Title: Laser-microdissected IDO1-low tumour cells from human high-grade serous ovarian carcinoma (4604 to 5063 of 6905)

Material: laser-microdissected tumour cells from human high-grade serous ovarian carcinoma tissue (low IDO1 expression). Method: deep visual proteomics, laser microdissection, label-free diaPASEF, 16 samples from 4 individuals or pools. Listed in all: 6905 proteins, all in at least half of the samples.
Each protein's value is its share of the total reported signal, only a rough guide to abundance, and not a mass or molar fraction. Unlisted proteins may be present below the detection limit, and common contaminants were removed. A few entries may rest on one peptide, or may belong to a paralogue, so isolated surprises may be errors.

SETDB1: 17 ppm; FBXW9: 17 ppm; CADPS2: 17 ppm, detected in 12 of 16; SERPINB8: 17 ppm; OTUD7B: 17 ppm; RPS19BP1: 17 ppm; VRK2: 17 ppm; CRABP1: 17 ppm, detected in 14 of 16; SARM1: 17 ppm, detected in 14 of 16; MAP7D1: 17 ppm; VPS28: 17 ppm; SVIL: 17 ppm; DGKH: 17 ppm, detected in 15 of 16; MAEA: 17 ppm; GTF2H2/GTF2H2C: 17 ppm; RB1CC1: 17 ppm, detected in 14 of 16; CLSTN1: 17 ppm, detected in 14 of 16; KIF13B: 17 ppm; THAP12: 17 ppm; GNPTG: 17 ppm; BAG2: 17 ppm; F12: 17 ppm, detected in 14 of 16; STEAP2: 17 ppm, detected in 10 of 16; BIRC2: 17 ppm, detected in 15 of 16; BCL10: 17 ppm.
MCUR1: 17 ppm; UACA: 17 ppm; CD81: 17 ppm, detected in 15 of 16; HPF1: 17 ppm; MTG1: 17 ppm, detected in 13 of 16; TRIM11: 17 ppm, detected in 15 of 16; APOL3: 17 ppm, detected in 15 of 16; AP1G2: 17 ppm; IPO13: 17 ppm; FASTKD2: 17 ppm; HKDC1: 17 ppm, detected in 12 of 16; UBE2A: 16 ppm; KDELR1: 16 ppm; LRP10: 16 ppm, detected in 15 of 16; VPS33B: 16 ppm; TAF6L: 16 ppm; SERPINF1: 16 ppm; PLEKHA1: 16 ppm; EDEM3: 16 ppm; ZNF318: 16 ppm; CC2D1B: 16 ppm; SLFN11: 16 ppm, detected in 12 of 16; RFC1: 16 ppm; MVK: 16 ppm; DTNBP1: 16 ppm.
RHOB: 16 ppm, detected in 11 of 16; FERRY3: 16 ppm, detected in 15 of 16; KAT5: 16 ppm; SUGP1: 16 ppm; TEP1: 16 ppm; MCFD2: 16 ppm; ALDH1L2: 16 ppm; CRTC1: 16 ppm; COMMD10: 16 ppm; MEF2D: 16 ppm; VPS37C: 16 ppm; ITCH: 16 ppm; PXN: 16 ppm; TRMU: 16 ppm, detected in 15 of 16; TBK1: 16 ppm; EIF4E3: 16 ppm, detected in 13 of 16; MED8: 16 ppm; PITPNM1: 16 ppm; DNAJC30: 16 ppm, detected in 14 of 16; OARD1: 16 ppm; MYO1E: 16 ppm; MCM3AP: 16 ppm; MRPL2: 16 ppm; ELF3: 16 ppm; MON1B: 16 ppm.
DNTTIP2: 16 ppm; NCCRP1: 16 ppm, detected in 15 of 16; CUX1: 16 ppm; AIFM2: 16 ppm; PIK3C2A: 16 ppm; SDK1: 16 ppm; PLCD1: 16 ppm; CCNB1: 16 ppm; AFF1: 16 ppm, detected in 15 of 16; GCC1: 16 ppm; RNF14: 16 ppm, detected in 13 of 16; ALOX5: 16 ppm, detected in 14 of 16; PPP6R1: 16 ppm; URM1: 16 ppm; CLIP1: 16 ppm; REPS2: 16 ppm; MTA3: 16 ppm; PPFIBP2: 16 ppm, detected in 14 of 16; AGPAT3: 16 ppm; CELSR3: 16 ppm, detected in 15 of 16; HERC5: 16 ppm; IMPA2: 16 ppm; WAC: 16 ppm; DHRS11: 16 ppm; MFF: 16 ppm.
SFXN2: 16 ppm; BPTF: 16 ppm; SRGAP2: 16 ppm; ZC3HC1: 16 ppm; SPG7: 16 ppm; WIZ: 16 ppm; VMA12: 16 ppm; DSN1: 16 ppm; CNNM4: 16 ppm; IL1RAP: 16 ppm; OPTN: 16 ppm; PEX1: 16 ppm; ERCC4: 16 ppm; IFT56: 16 ppm; BRMS1: 16 ppm; KAZN: 16 ppm, detected in 13 of 16; ANAPC4: 16 ppm; PGR: 16 ppm; CWF19L2: 16 ppm; MCL1: 16 ppm; EXOC6B: 16 ppm; MED12: 16 ppm; RAB8B: 16 ppm; MRPS17: 16 ppm; BAD: 16 ppm.
FCGR3A: 16 ppm; STAM: 16 ppm; CDKN2AIP: 16 ppm; TSC2: 16 ppm; GNPAT: 16 ppm; MTR: 16 ppm; OSBPL11: 16 ppm; TMPRSS5: 16 ppm, detected in 9 of 16; SHPK: 16 ppm; NCOR1: 16 ppm; PLPP3: 16 ppm; NCK2: 16 ppm; GMFG: 16 ppm, detected in 15 of 16; MAP4K5: 16 ppm; MRPS11: 16 ppm; USP40: 16 ppm, detected in 15 of 16; LY75: 16 ppm; GATB: 16 ppm; UBR2: 16 ppm; VANGL2: 16 ppm, detected in 15 of 16; PSMG4: 16 ppm; KIF23: 16 ppm; GFM2: 16 ppm; ACTN2: 16 ppm, detected in 12 of 16; POP7: 16 ppm.
MARS2: 16 ppm; NUDT14: 16 ppm; TTC39B: 16 ppm, detected in 14 of 16; CD163: 16 ppm, detected in 14 of 16; ADAP1: 16 ppm; DPH1: 16 ppm; FN3K: 16 ppm; LRSAM1: 16 ppm; ETFRF1: 16 ppm, detected in 15 of 16; POLD3: 16 ppm; APOBEC3B: 16 ppm; MRPL55: 16 ppm; ARID1B: 16 ppm, detected in 13 of 16; CBLB: 16 ppm; IGLV1-51: 16 ppm, detected in 9 of 16; POLR1G: 16 ppm; TELO2: 16 ppm; STAM2: 16 ppm; IGHV3-74: 16 ppm; JAK1: 15 ppm; TK2: 15 ppm, detected in 15 of 16; MT-ND5: 15 ppm; ZDHHC13: 15 ppm; NCKIPSD: 15 ppm; JUND: 15 ppm, detected in 15 of 16.
DIPK2A: 15 ppm; INTS4: 15 ppm; PTGR3: 15 ppm, detected in 15 of 16; DAG1: 15 ppm; MEAK7: 15 ppm; CDH6: 15 ppm, detected in 15 of 16; NR2C2: 15 ppm, detected in 15 of 16; NUDT1: 15 ppm; TBX2: 15 ppm, detected in 14 of 16; UBAP1: 15 ppm, detected in 15 of 16; DHX37: 15 ppm; ABCB6: 15 ppm; NOTCH2: 15 ppm; BOD1L1: 15 ppm; ALG8: 15 ppm, detected in 15 of 16; XPO6: 15 ppm; PARL: 15 ppm, detected in 15 of 16; TMEM165: 15 ppm; BICD1: 15 ppm; HOXD8: 15 ppm, detected in 14 of 16; DENND10: 15 ppm; RSRC2: 15 ppm; FMNL2: 15 ppm; RMND1: 15 ppm; DNLZ: 15 ppm.
TANGO2: 15 ppm, detected in 14 of 16; CLDND1: 15 ppm; RARS2: 15 ppm; NMT2: 15 ppm; EED: 15 ppm; MEN1: 15 ppm; CEACAM1: 15 ppm, detected in 15 of 16; CFAP298: 15 ppm; CRTC2: 15 ppm; OGFOD3: 15 ppm; DHX8: 15 ppm; DVL2: 15 ppm; SLC37A4: 15 ppm, detected in 15 of 16; IFT74: 15 ppm; CHCHD1: 15 ppm, detected in 13 of 16; TPBG: 15 ppm; GNAI1: 15 ppm; CASP4: 15 ppm; CDK8/CDK19: 15 ppm; CNOT7: 15 ppm; TYMS: 15 ppm; ASAP2: 15 ppm; MTFP1: 15 ppm, detected in 15 of 16; IGKV1-5: 15 ppm, detected in 8 of 16; TOR1B: 15 ppm.
FMNL1: 15 ppm; BAZ2A: 15 ppm; ZNF384: 15 ppm; HAUS8: 15 ppm; TTC34: 15 ppm, detected in 15 of 16; HSPB6: 15 ppm, detected in 15 of 16; IFT140: 15 ppm; ARHGEF17: 15 ppm; AGAP3: 15 ppm; FBN1: 15 ppm, detected in 11 of 16; THY1: 15 ppm, detected in 13 of 16; SLC12A4: 15 ppm; RPTOR: 15 ppm; IDUA: 15 ppm; CCDC18: 15 ppm, detected in 11 of 16; NOL8: 15 ppm; MAN2A2: 15 ppm; IGHV3-7: 15 ppm; LBP: 15 ppm; GCHFR: 15 ppm, detected in 15 of 16; MAIP1: 15 ppm; RSBN1: 15 ppm; NAA20: 15 ppm; CLASP2: 15 ppm; TMEM260: 15 ppm.
IMPDH1: 15 ppm; PITPNA: 15 ppm; IPO11: 15 ppm; OSBPL8: 15 ppm; PRXL2B: 15 ppm; ZNF592: 15 ppm, detected in 14 of 16; C6orf47: 15 ppm; OSBPL1A: 15 ppm; SGTA: 15 ppm; SLC39A11: 15 ppm; KIF13A: 15 ppm; NECTIN4: 15 ppm; FHIP1A: 15 ppm, detected in 15 of 16; DPYD: 15 ppm; DNAJB2: 15 ppm; MBNL1: 15 ppm; MRPL48: 15 ppm; MOCS2: 15 ppm; POM121C: 15 ppm; GOLGA8T: 15 ppm, detected in 10 of 16; OGFOD1: 15 ppm; RAB3IP: 15 ppm; SCLY: 15 ppm, detected in 15 of 16; ATG5: 15 ppm, detected in 12 of 16; C1R: 15 ppm.
PYGO2: 15 ppm; ILRUN: 15 ppm, detected in 12 of 16; KIF2C: 15 ppm; PLSCR3: 15 ppm, detected in 15 of 16; NEMP1: 15 ppm; IGHV3-49: 15 ppm; TMEM209: 15 ppm; PTPN9: 15 ppm, detected in 15 of 16; MLYCD: 15 ppm; PHAX: 15 ppm; ABCB8: 15 ppm; LRCH4: 15 ppm; GNB1L: 15 ppm, detected in 15 of 16; EXD2: 15 ppm; TERF2: 15 ppm; MRPS35: 15 ppm; STON2: 15 ppm, detected in 15 of 16; GMEB1: 15 ppm; PRTN3: 15 ppm; IQGAP2: 15 ppm; TM7SF3: 15 ppm, detected in 10 of 16; GALNT12: 15 ppm, detected in 13 of 16; VWA8: 15 ppm; HMGCS1: 15 ppm; ZC2HC1A: 15 ppm, detected in 15 of 16.
IFI44L: 15 ppm, detected in 12 of 16; ATRIP: 15 ppm; INPP5K: 15 ppm; DFFB: 15 ppm; MPLKIP: 15 ppm, detected in 14 of 16; TRAFD1: 15 ppm, detected in 15 of 16; MT-ND1: 15 ppm, detected in 12 of 16; GMIP: 15 ppm; SMG1: 15 ppm; PPIL2: 15 ppm; CYP4F11: 15 ppm, detected in 14 of 16; ELF1: 15 ppm; PMS2: 15 ppm; DMBT1: 14 ppm, detected in 13 of 16; AAGAB: 14 ppm; SMARCAL1: 14 ppm; SCGB1D2: 14 ppm; SETMAR: 14 ppm; ZNF787: 14 ppm; STX3: 14 ppm; NIBAN1: 14 ppm, detected in 15 of 16; FHL3: 14 ppm; MBOAT2: 14 ppm; MCRIP1: 14 ppm, detected in 15 of 16; ATPAF2: 14 ppm.
MTCL2: 14 ppm; STRN3: 14 ppm; SLC39A6: 14 ppm; VWA2: 14 ppm, detected in 12 of 16; CPQ: 14 ppm, detected in 15 of 16; SBF1: 14 ppm; UBQLN4: 14 ppm; SLC9A6: 14 ppm; MTMR12: 14 ppm; ATP2C1: 14 ppm; ARMCX1: 14 ppm; PLEKHF2: 14 ppm, detected in 12 of 16; ANAPC1: 14 ppm; USP18: 14 ppm, detected in 11 of 16; BRD8: 14 ppm; TFAP2C: 14 ppm; KANK2: 14 ppm; SPAST: 14 ppm; POLR2J/POLR2J2/POLR2J3: 14 ppm; STX16: 14 ppm; ANKRD13A: 14 ppm; MSI1: 14 ppm; PTCD1: 14 ppm; CCNT1: 14 ppm, detected in 15 of 16; CAPN7: 14 ppm.
ME3: 14 ppm; POLR1B: 14 ppm; PICK1: 14 ppm; RTN1: 14 ppm, detected in 15 of 16; SERPINA12: 14 ppm; BET1L: 14 ppm, detected in 15 of 16; SYF2: 14 ppm; BASP1: 14 ppm, detected in 15 of 16; DNM1: 14 ppm; KIF20A: 14 ppm, detected in 14 of 16; MCRS1: 14 ppm; DYRK1A: 14 ppm; KASH5: 14 ppm, detected in 12 of 16; TUT1: 14 ppm; MISP: 14 ppm, detected in 14 of 16; MRPL54: 14 ppm, detected in 15 of 16; COA7: 14 ppm; ZNF687: 14 ppm; HIRA: 14 ppm; HOOK2: 14 ppm; ARHGAP8: 14 ppm; PLXNB1: 14 ppm; FBXO4: 14 ppm; BTN2A1: 14 ppm, detected in 15 of 16; ANKLE2: 14 ppm.
MLF2: 14 ppm; RREB1: 14 ppm, detected in 15 of 16; CDK12: 14 ppm; ATRX: 14 ppm; MGA: 14 ppm; ZNF598: 14 ppm; XIAP: 14 ppm; ZBTB10: 14 ppm; GTF2E1: 14 ppm; UHRF1: 14 ppm; POLR2I: 14 ppm; NUDT9: 14 ppm; GPHN: 14 ppm; DIMT1: 14 ppm; RASAL1: 14 ppm; RALGAPA2: 14 ppm; CAAP1: 14 ppm; FCF1: 14 ppm; UQCC1: 14 ppm; TRPS1: 14 ppm, detected in 13 of 16; SLC35A2: 14 ppm, detected in 14 of 16; SGF29: 14 ppm; PRNP: 14 ppm; VAV2: 14 ppm, detected in 15 of 16; KANK4: 14 ppm, detected in 9 of 16.
ARL2BP: 14 ppm, detected in 15 of 16; BLOC1S4: 14 ppm; RAB33B: 14 ppm; CBX8: 14 ppm, detected in 15 of 16; WDHD1: 14 ppm; GOSR1: 14 ppm; ATAT1: 14 ppm, detected in 13 of 16; BCL9: 14 ppm; UPF3B: 14 ppm; MAN1B1: 14 ppm; PIP4P1: 14 ppm; ZNF362: 14 ppm, detected in 14 of 16; DNAJB4: 14 ppm; SELENOS: 14 ppm; HDDC3: 14 ppm; PRRC2B: 14 ppm; C5orf22: 14 ppm; KDM8: 14 ppm, detected in 14 of 16; CAMK2D: 14 ppm; PALD1: 14 ppm; MRGBP: 14 ppm, detected in 15 of 16; DOK7: 14 ppm, detected in 13 of 16; FBXL12: 14 ppm; ZNF414: 14 ppm, detected in 11 of 16; KHDRBS3: 14 ppm, detected in 12 of 16.
MED20: 14 ppm; RASA1: 14 ppm; RTL8C: 14 ppm, detected in 15 of 16; NR3C1: 14 ppm; DUS3L: 14 ppm; XPNPEP3: 14 ppm; GINS3: 14 ppm; NCAM1: 14 ppm, detected in 14 of 16; PFN3: 14 ppm, detected in 14 of 16; DENND11: 14 ppm; NAXD: 14 ppm; C6orf201: 14 ppm, detected in 15 of 16; CDC16: 14 ppm; BCAR1: 14 ppm; CHST14: 14 ppm; FBXO38: 14 ppm, detected in 15 of 16; AMACR: 14 ppm, detected in 12 of 16; PANK1: 14 ppm; SCAF11: 14 ppm; DOCK1: 14 ppm; C1orf198: 14 ppm; SFT2D2: 14 ppm; KDM5A: 13 ppm; LDAH: 13 ppm, detected in 15 of 16; NOC3L: 13 ppm.
COMMD5: 13 ppm; GRHL2: 13 ppm; ATL1: 13 ppm; NISCH: 13 ppm; ARK2N: 13 ppm; ADISSP: 13 ppm; MICALL2: 13 ppm, detected in 15 of 16; EFNB1: 13 ppm, detected in 15 of 16; SAMD1: 13 ppm; INIP: 13 ppm.